Membrane-pellet proteome of aged female APOE3 knock-in mouse brain [1-212 of 3407]

Brains of 18-month-old female mice expressing human APOE3 in place of mouse Apoe were perfused, and one hemisphere was homogenized and centrifuged to give a membrane pellet, washed several times, alongside a cytosolic fraction. APOE3 is the most common human isoform and the reference against which the risk-altering APOE2 and APOE4 are compared. The mice received heavy water for turnover measurements.

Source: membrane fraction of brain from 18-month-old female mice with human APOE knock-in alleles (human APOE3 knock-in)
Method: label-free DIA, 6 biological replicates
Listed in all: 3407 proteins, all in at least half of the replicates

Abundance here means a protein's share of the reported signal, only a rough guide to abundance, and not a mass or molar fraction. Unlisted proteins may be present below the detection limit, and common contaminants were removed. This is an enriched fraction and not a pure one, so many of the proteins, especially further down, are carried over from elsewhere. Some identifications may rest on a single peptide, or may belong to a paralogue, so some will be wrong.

Myelin proteolipid protein (Plp1): 38000 ppm, known location: cell membrane and myelin membrane
Myelin basic protein (Mbp): 25000 ppm, known location: myelin membrane and cytoplasm
Histone H4 (H4c1): 25000 ppm, known location: nucleus and chromosome
Sodium/potassium-transporting ATPase subunit alpha-3 (Atp1a3): 22000 ppm, known location: cell membrane
Histone H2B type 1-M (H2bc14): 21000 ppm, known location: nucleus and chromosome
Tubulin beta-4A chain (Tubb4a): 17000 ppm, known location: cytoplasm and cytoskeleton
Actin, cytoplasmic 2 (Actg1): 15000 ppm, known location: cytoplasm and cytoskeleton
Histone H2A type 1-B (H2ac4): 12000 ppm, found in 3 of 6, known location: nucleus and chromosome
ATP synthase F(1) complex subunit alpha, mitochondrial (Atp5f1a): 11000 ppm, known location: mitochondrion and cell membrane
Tubulin alpha-1C chain (Tuba1c): 10000 ppm, known location: cytoplasm and cytoskeleton
Sodium/potassium-transporting ATPase subunit beta-1 (Atp1b1): 10000 ppm, known location: cell membrane and apical cell membrane
ATP synthase F(1) complex catalytic subunit beta, mitochondrial (Atp5f1b): 10000 ppm, known location: mitochondrion
Tubulin beta-3 chain (Tubb3): 10000 ppm, known location: cytoplasm and cytoskeleton
Sodium/potassium-transporting ATPase subunit alpha-2 (Atp1a2): 9000 ppm, known location: membrane and cell membrane
ADP/ATP translocase 1 (Slc25a4): 8000 ppm, known location: mitochondrion and membrane
Calcium/calmodulin-dependent protein kinase type II subunit alpha (Camk2a): 7900 ppm, known location: cytoplasm and synapse
Histone H2A type 2-C (H2ac20): 7500 ppm, found in 3 of 6, known location: nucleus and chromosome
Tubulin alpha-4A chain (Tuba4a): 7500 ppm, known location: cytoplasm and cytoskeleton
Cytochrome c oxidase subunit 2 (Mtco2): 7400 ppm, known location: mitochondrion
Guanine nucleotide-binding protein G(o) subunit alpha (Gnao1): 7400 ppm, known location: cell membrane and membrane
Tubulin beta-5 chain (Tubb5): 7000 ppm, known location: cytoplasm and cytoskeleton
Myelin-oligodendrocyte glycoprotein (Mog): 6900 ppm, known location: membrane
Solute carrier family 25 member 3 (Slc25a3): 6700 ppm, known location: mitochondrion
Malate dehydrogenase, mitochondrial (Mdh2): 6600 ppm, known location: mitochondrion
Sodium/potassium-transporting ATPase subunit alpha-1 (Atp1a1): 6100 ppm, known location: cell membrane and basolateral cell membrane
Excitatory amino acid transporter 2 (Slc1a2): 5900 ppm, known location: cell membrane
2',3'-cyclic-nucleotide 3'-phosphodiesterase (Cnp): 5400 ppm, known location: membrane and melanosome
Ras-related protein Rab-3A (Rab3a): 5200 ppm, known location: cytoplasm and cytosol
Histone H1.4 (H1-4): 5000 ppm, known location: nucleus and chromosome
Neurofilament light polypeptide (Nefl): 4900 ppm, known location: cell projection and axon
Thy-1 membrane glycoprotein (Thy1): 4500 ppm, known location: cell membrane
Glyceraldehyde-3-phosphate dehydrogenase (Gapdh): 4200 ppm, known location: cytoplasm and cytosol
Syntaxin-binding protein 1 (Stxbp1): 4200 ppm, known location: cytoplasm and cytosol
Tubulin alpha-8 chain (Tuba8): 4100 ppm, known location: cytoplasm and cytoskeleton
Tubulin beta-2A chain (Tubb2a): 3900 ppm, known location: cytoplasm and cytoskeleton
ATP synthase peripheral stalk subunit OSCP, mitochondrial (Atp5po): 3900 ppm, known location: mitochondrion
Creatine kinase B-type (Ckb): 3700 ppm, known location: cytoplasm and cytosol
ADP/ATP translocase 2 (Slc25a5): 3600 ppm, known location: mitochondrion and membrane
Cytochrome c oxidase subunit 5A, mitochondrial (Cox5a): 3300 ppm, known location: mitochondrion
Synaptophysin (Syp): 3200 ppm, known location: cytoplasmic vesicle and secretory vesicle
Synapsin-1 (Syn1): 3200 ppm, known location: synapse and Golgi
Neurofilament medium polypeptide (Nefm): 3100 ppm, known location: cytoplasm and cytoskeleton
Excitatory amino acid transporter 1 (Slc1a3): 3100 ppm, known location: cell membrane
Heat shock cognate 71 kDa protein (Hspa8): 3100 ppm, known location: cytoplasm and melanosome
Histone H1.3 (H1-3): 3100 ppm, known location: nucleus and chromosome
Cytochrome c oxidase subunit NDUFA4 (Ndufa4): 3000 ppm, known location: mitochondrion
Non-selective voltage-gated ion channel VDAC3 (Vdac3): 2900 ppm, known location: mitochondrion and membrane
Non-selective voltage-gated ion channel VDAC1 (Vdac1): 2900 ppm, known location: mitochondrion and cell membrane
Dynamin-1 (Dnm1): 2800 ppm, known location: cell membrane and membrane
Syntaxin-1B (Stx1b): 2700 ppm, known location: membrane
Citrate synthase, mitochondrial (Cs): 2700 ppm, known location: mitochondrion
Aspartate aminotransferase, mitochondrial (Got2): 2600 ppm, known location: mitochondrion and cell membrane
Synaptotagmin-1 (Syt1): 2600 ppm, known location: cytoplasmic vesicle and secretory vesicle membrane
Calmodulin-1 (Calm1): 2600 ppm, known location: cytoplasm and cytoskeleton
Trifunctional enzyme subunit alpha, mitochondrial (Hadha): 2600 ppm, known location: mitochondrion
Elongation factor 1-alpha 2 (Eef1a2): 2600 ppm, known location: endoplasmic reticulum
Contactin-1 (Cntn1): 2500 ppm, known location: cell membrane
Alpha-internexin (Ina): 2500 ppm
Beta-actin-like protein 2 (Actbl2): 2500 ppm, known location: cytoplasm and cytoskeleton
ATP synthase F(0) complex subunit f, mitochondrial (Atp5mf): 2500 ppm, known location: mitochondrion
14-3-3 protein epsilon (Ywhae): 2400 ppm, known location: nucleus and cytoplasm
Aconitate hydratase, mitochondrial (Aco2): 2400 ppm, known location: mitochondrion
Cytochrome c oxidase subunit 4 isoform 1, mitochondrial (Cox4i1): 2300 ppm, known location: mitochondrion
Visinin-like protein 1 (Vsnl1): 2300 ppm
Hexokinase-1 (Hk1): 2300 ppm, known location: mitochondrion and cytoplasm
Clathrin heavy chain 1 (Cltc): 2300 ppm, known location: cytoplasmic vesicle membrane and membrane
Vesicle-fusing ATPase (Nsf): 2200 ppm, known location: cytoplasm
Hemoglobin subunit beta-1 (Hbb-b1): 2200 ppm
Tubulin beta-6 chain (Tubb6): 2200 ppm, known location: cytoplasm and cytoskeleton
Elongation factor 1-alpha 1 (Eef1a1): 2200 ppm, known location: cytoplasm and nucleus
V-type proton ATPase subunit B, brain isoform (Atp6v1b2): 2200 ppm, known location: apical cell membrane and melanosome
Cytochrome c oxidase subunit 5B, mitochondrial (Cox5b): 2200 ppm, known location: mitochondrion
Peptidyl-prolyl cis-trans isomerase A (Ppia): 2100 ppm, known location: cytoplasm and secreted
Non-selective voltage-gated ion channel VDAC2 (Vdac2): 2100 ppm, known location: mitochondrion and membrane
14-3-3 protein zeta/delta (Ywhaz): 2100 ppm, known location: cytoplasm and melanosome
Guanine nucleotide-binding protein G(I)/G(S)/G(T) subunit beta-1 (Gnb1): 2100 ppm
Synaptogyrin-3 (Syngr3): 2100 ppm, known location: cytoplasmic vesicle and secretory vesicle
Dihydropyrimidinase-related protein 2 (Dpysl2): 2100 ppm, known location: cytoplasm and cytosol
Malate dehydrogenase, cytoplasmic (Mdh1): 2000 ppm, known location: cytoplasm and cytosol
Heterogeneous nuclear ribonucleoproteins A2/B1 (Hnrnpa2b1): 2000 ppm, known location: nucleus and nucleoplasm
Ras-related C3 botulinum toxin substrate 1 (Rac1): 2000 ppm, known location: cell membrane and melanosome
Neuronal membrane glycoprotein M6-b (Gpm6b): 2000 ppm, known location: membrane and cell membrane
Cytochrome c oxidase subunit 6B1 (Cox6b1): 2000 ppm, known location: mitochondrion
Fructose-bisphosphate aldolase A (Aldoa): 2000 ppm, known location: cytoplasm and myofibril
ATP synthase peripheral stalk subunit d, mitochondrial (Atp5pd): 1900 ppm, known location: mitochondrion
Reticulon-3 (Rtn3): 1900 ppm, known location: endoplasmic reticulum and Golgi
10 kDa heat shock protein, mitochondrial (Hspe1): 1900 ppm, known location: mitochondrion
Neuronal membrane glycoprotein M6-a (Gpm6a): 1800 ppm, known location: cell membrane and cell projection
NADH-ubiquinone oxidoreductase 75 kDa subunit, mitochondrial (Ndufs1): 1800 ppm, known location: mitochondrion
Cytochrome c1, heme protein, mitochondrial (Cyc1): 1800 ppm, known location: mitochondrion
Guanine nucleotide-binding protein G(i) subunit alpha-1 (Gnai1): 1800 ppm, known location: nucleus and cytoplasm
Pyruvate dehydrogenase E1 component subunit beta, mitochondrial (Pdhb): 1700 ppm, known location: mitochondrion
Glial fibrillary acidic protein (Gfap): 1700 ppm, known location: cytoplasm
Spectrin alpha chain, non-erythrocytic 1 (Sptan1): 1700 ppm, known location: cytoplasm and cytoskeleton
Septin-7 (Septin7): 1700 ppm, known location: cytoplasm and chromosome
Pyruvate kinase PKM (Pkm): 1700 ppm, known location: cytoplasm and nucleus
Cytochrome b-c1 complex subunit 1, mitochondrial (Uqcrc1): 1700 ppm, known location: mitochondrion
V-type proton ATPase 116 kDa subunit a 1 (Atp6v0a1): 1700 ppm, known location: cytoplasmic vesicle and clathrin-coated vesicle membrane
Pyruvate dehydrogenase E1 component subunit alpha, somatic form, mitochondrial (Pdha1): 1600 ppm, known location: mitochondrion
Neuron-specific calcium-binding protein hippocalcin (Hpca): 1600 ppm, known location: cytoplasm and cytosol
Brain acid soluble protein 1 (Basp1): 1600 ppm, known location: cell membrane and cell projection
Heat shock protein HSP 90-alpha (Hsp90aa1): 1600 ppm, known location: nucleus and cytoplasm
Neuroplastin (Nptn): 1600 ppm, known location: cell membrane and postsynaptic density
Neural cell adhesion molecule 1 (Ncam1): 1600 ppm, known location: cell membrane
Spectrin beta chain, non-erythrocytic 1 (Sptbn1): 1600 ppm, known location: cytoplasm and cytoskeleton
Microtubule-associated protein tau (Mapt): 1600 ppm, known location: cytoplasm and cytosol
Sodium/potassium-transporting ATPase subunit beta-2 (Atp1b2): 1500 ppm, known location: cell membrane
Sodium- and chloride-dependent GABA transporter 3 (Slc6a11): 1500 ppm, known location: cell membrane
V-type proton ATPase catalytic subunit A (Atp6v1a): 1500 ppm, known location: cytoplasm and cytosol
Myelin-associated glycoprotein (Mag): 1500 ppm, known location: cell membrane and membrane raft
Synaptosomal-associated protein 25 (Snap25): 1500 ppm, known location: cytoplasm and perinuclear region
Synapsin-2 (Syn2): 1500 ppm, known location: synapse
Superoxide dismutase [Mn], mitochondrial (Sod2): 1500 ppm, known location: mitochondrion
Isocitrate dehydrogenase [NAD] subunit alpha, mitochondrial (Idh3a): 1400 ppm, known location: mitochondrion
ATP synthase F(1) complex subunit gamma, mitochondrial (Atp5f1c): 1400 ppm, known location: mitochondrion
Oligodendrocyte-myelin glycoprotein (Omg): 1400 ppm, known location: cell membrane
Mitochondrial 2-oxoglutarate/malate carrier protein (Slc25a11): 1400 ppm, known location: mitochondrion
Peroxiredoxin-5, mitochondrial (Prdx5): 1400 ppm, known location: mitochondrion and cytoplasm
Core histone macro-H2A.1 (Macroh2a1): 1400 ppm, known location: nucleus and chromosome
Creatine kinase U-type, mitochondrial (Ckmt1): 1400 ppm, known location: mitochondrion
Dihydrolipoyllysine-residue succinyltransferase component of 2-oxoglutarate dehydrogenase complex, mitochondrial (Dlst): 1400 ppm, known location: mitochondrion and nucleus
Cytochrome b-c1 complex subunit 2, mitochondrial (Uqcrc2): 1400 ppm, known location: mitochondrion
14-3-3 protein gamma (Ywhag): 1400 ppm, known location: cytoplasm and cytosol
Tubulin beta-4B chain (Tubb4b): 1400 ppm, known location: cytoplasm and cytoskeleton
ATP synthase peripheral stalk subunit b, mitochondrial (Atp5pb): 1400 ppm, known location: mitochondrion
MICOS complex subunit Mic60 (Immt): 1400 ppm, known location: mitochondrion
Cytochrome c, somatic (Cycs): 1300 ppm, known location: mitochondrion
Vesicle-associated membrane protein 2 (Vamp2): 1300 ppm, known location: cytoplasmic vesicle and secretory vesicle
Alpha-soluble NSF attachment protein (Napa): 1300 ppm, known location: cell membrane
Electrogenic aspartate/glutamate antiporter SLC25A12, mitochondrial (Slc25a12): 1300 ppm, known location: mitochondrion
Heterogeneous nuclear ribonucleoproteins C1/C2 (Hnrnpc): 1300 ppm, known location: nucleus
Ras-related protein Rab-1A (Rab1a): 1200 ppm, known location: Golgi and endoplasmic reticulum
Succinate dehydrogenase [ubiquinone] flavoprotein subunit, mitochondrial (Sdha): 1200 ppm, known location: mitochondrion
V-type proton ATPase subunit d 1 (Atp6v0d1): 1200 ppm, known location: membrane and lysosome
Protein phosphatase 3 catalytic subunit alpha (Ppp3ca): 1200 ppm, known location: cytoplasm and cell membrane
Heat shock 70 kDa protein 1-like (Hspa1l): 1200 ppm
ATP synthase F(0) complex subunit g, mitochondrial (Atp5mg): 1200 ppm, known location: mitochondrion
4-aminobutyrate aminotransferase, mitochondrial (Abat): 1200 ppm, known location: mitochondrion
L-lactate dehydrogenase B chain (Ldhb): 1200 ppm, known location: cytoplasm and mitochondrion
Cytochrome b-c1 complex subunit 7 (Uqcrb): 1200 ppm, known location: mitochondrion
NADH dehydrogenase [ubiquinone] 1 alpha subcomplex subunit 13 (Ndufa13): 1200 ppm, known location: mitochondrion and nucleus
V-type proton ATPase subunit E 1 (Atp6v1e1): 1200 ppm, known location: apical cell membrane and cytoplasmic vesicle
Dihydrolipoyl dehydrogenase, mitochondrial (Dld): 1200 ppm, known location: mitochondrion and nucleus
NADH dehydrogenase [ubiquinone] 1 alpha subcomplex subunit 10, mitochondrial (Ndufa10): 1200 ppm, known location: mitochondrion
NAD-dependent protein deacetylase sirtuin-2 (Sirt2): 1200 ppm, known location: nucleus and cytoplasm
AP-2 complex subunit alpha-1 (Ap2a1): 1100 ppm, known location: cell membrane and membrane
NADH dehydrogenase [ubiquinone] 1 beta subcomplex subunit 10 (Ndufb10): 1100 ppm, known location: mitochondrion
Hexokinase-2 (Hk2): 1100 ppm, known location: mitochondrion and cytoplasm
Sideroflexin-3 (Sfxn3): 1100 ppm, known location: mitochondrion
Glutamate dehydrogenase 1, mitochondrial (Glud1): 1100 ppm, known location: mitochondrion and endoplasmic reticulum
Septin-5 (Septin5): 1100 ppm, known location: cytoplasm and cytoskeleton
Synaptogyrin-1 (Syngr1): 1100 ppm, known location: cytoplasmic vesicle and secretory vesicle
Plasma membrane calcium-transporting ATPase 2 (Atp2b2): 1100 ppm, known location: cell membrane and apical cell membrane
NADH dehydrogenase [ubiquinone] 1 beta subcomplex subunit 8, mitochondrial (Ndufb8): 1100 ppm, known location: mitochondrion
NADH dehydrogenase [ubiquinone] iron-sulfur protein 3, mitochondrial (Ndufs3): 1100 ppm, known location: mitochondrion
Alpha-enolase (Eno1): 1100 ppm, known location: cytoplasm and cell membrane
NADH dehydrogenase [ubiquinone] flavoprotein 2, mitochondrial (Ndufv2): 1100 ppm, known location: mitochondrion
Dihydrolipoyllysine-residue acetyltransferase component of pyruvate dehydrogenase complex, mitochondrial (Dlat): 1100 ppm, known location: mitochondrion
Vimentin (Vim): 1100 ppm, known location: cytoplasm and cytoskeleton
Solute carrier family 12 member 5 (Slc12a5): 1000 ppm, known location: cell membrane and cell projection
Neurofascin (Nfasc): 1000 ppm, known location: cell membrane
Reticulon-4 (Rtn4): 1000 ppm, known location: endoplasmic reticulum and cell membrane
Succinate dehydrogenase [ubiquinone] iron-sulfur subunit, mitochondrial (Sdhb): 1000 ppm, known location: mitochondrion
Tubulin polymerization-promoting protein (Tppp): 1000 ppm, known location: Golgi and cytoplasm
Leukocyte surface antigen CD47 (Cd47): 990 ppm, known location: cell membrane
Protein MAL2 (Mal2): 990 ppm, known location: cell membrane and apical cell membrane
Triple functional domain protein (Trio): 990 ppm, known location: cytoplasm and cell projection
Heterogeneous nuclear ribonucleoprotein A3 (Hnrnpa3): 980 ppm, known location: nucleus
Heat shock protein HSP 90-beta (Hsp90ab1): 970 ppm, known location: cytoplasm and melanosome
AP-2 complex subunit beta (Ap2b1): 960 ppm, known location: cell membrane and membrane
Nucleoside diphosphate kinase A (Nme1): 950 ppm, known location: cytoplasm and nucleus
Guanine nucleotide-binding protein G(i) subunit alpha-2 (Gnai2): 950 ppm, known location: cytoplasm and cytoskeleton
Microtubule-associated protein 6 (Map6): 940 ppm, known location: cytoplasm and cytoskeleton
Ras-related protein Rab-10 (Rab10): 940 ppm, known location: cytoplasmic vesicle membrane and Golgi
Annexin A11 (Anxa11): 930 ppm, known location: cytoplasm and melanosome
Neurofilament heavy polypeptide (Nefh): 930 ppm, known location: cytoplasm and cytoskeleton
NADH dehydrogenase [ubiquinone] 1 alpha subcomplex subunit 8 (Ndufa8): 920 ppm, known location: mitochondrion
Cytochrome b5 type B (Cyb5b): 920 ppm, known location: mitochondrion
Methylglutaconyl-CoA hydratase, mitochondrial (Auh): 900 ppm, known location: mitochondrion
Phosphatidylethanolamine-binding protein 1 (Pebp1): 900 ppm, known location: cytoplasm
AP-2 complex subunit mu (Ap2m1): 900 ppm, known location: cell membrane and membrane
Calcium/calmodulin-dependent protein kinase type II subunit beta (Camk2b): 890 ppm, known location: cytoplasm and cytoskeleton
NADH dehydrogenase [ubiquinone] 1 subunit C2 (Ndufc2): 890 ppm, known location: mitochondrion
NADH dehydrogenase [ubiquinone] 1 alpha subcomplex subunit 9, mitochondrial (Ndufa9): 890 ppm, known location: mitochondrion
Glutamine synthetase (Glul): 880 ppm, known location: cytoplasm and cytosol
Fumarate hydratase, mitochondrial (Fh): 870 ppm, known location: mitochondrion and cytoplasm
Synergin gamma (Synrg): 870 ppm, found in 4 of 6, known location: cytoplasm and cytosol
Amino acid transporter heavy chain SLC3A2 (Slc3a2): 860 ppm, known location: apical cell membrane and cell membrane
Histone H1.5 (H1-5): 860 ppm, known location: nucleus and chromosome
Immunoglobulin superfamily member 8 (Igsf8): 850 ppm, known location: cell membrane
Sodium/potassium-transporting ATPase subunit alpha-4 (Atp1a4): 840 ppm, known location: cell membrane
Membrane-associated progesterone receptor component 1 (Pgrmc1): 840 ppm, known location: microsome membrane and endoplasmic reticulum
Acetyl-CoA acetyltransferase, mitochondrial (Acat1): 830 ppm, known location: mitochondrion
Microtubule-associated protein 1A (Map1a): 820 ppm, known location: cytoplasm and cytoskeleton
Septin-4 (Septin4): 820 ppm, known location: cytoplasm and cell projection
Neuronal-specific septin-3 (Septin3): 810 ppm, known location: cytoplasm and cytoskeleton
CDGSH iron-sulfur domain-containing protein 1 (Cisd1): 800 ppm, known location: mitochondrion
Prohibitin-2 (Phb2): 800 ppm, known location: mitochondrion and cytoplasm
Rho GDP-dissociation inhibitor 1 (Arhgdia): 800 ppm, known location: cytoplasm
Histone H1.0 (H1-0): 790 ppm, known location: nucleus and chromosome
Elongation factor Tu, mitochondrial (Tufm): 780 ppm, known location: mitochondrion
Aspartate aminotransferase, cytoplasmic (Got1): 780 ppm, known location: cytoplasm
Plasma membrane calcium-transporting ATPase 1 (Atp2b1): 770 ppm, known location: cell membrane and basolateral cell membrane
Cytochrome b-c1 complex subunit Rieske, mitochondrial (Uqcrfs1): 760 ppm, known location: mitochondrion
NADH dehydrogenase [ubiquinone] 1 beta subcomplex subunit 5, mitochondrial (Ndufb5): 750 ppm, known location: mitochondrion
Endophilin-A1 (Sh3gl2): 750 ppm, known location: cytoplasm and membrane
D-beta-hydroxybutyrate dehydrogenase, mitochondrial (Bdh1): 750 ppm, known location: mitochondrion
NADH dehydrogenase [ubiquinone] iron-sulfur protein 2, mitochondrial (Ndufs2): 740 ppm, known location: mitochondrion
Heterogeneous nuclear ribonucleoprotein K (Hnrnpk): 740 ppm, known location: cytoplasm and nucleus
NADH dehydrogenase [ubiquinone] 1 beta subcomplex subunit 6 (Ndufb6): 740 ppm, known location: mitochondrion
Guanine nucleotide-binding protein G(q) subunit alpha (Gnaq): 730 ppm, known location: cell membrane and Golgi
2-oxoglutarate dehydrogenase complex component E1 (Ogdh): 730 ppm, known location: mitochondrion and nucleus

Myelin proteins (PLP1, MBP, MOG, CNP) and the neuronal and glial Na+/K+-ATPase subunits rank highest, together with mitochondrial ATP synthase, ADP/ATP translocases and cytochrome c oxidase. Core and linker histones are also abundant, showing that this crude pellet carries nuclei and mitochondria as well as plasma and synaptic membranes.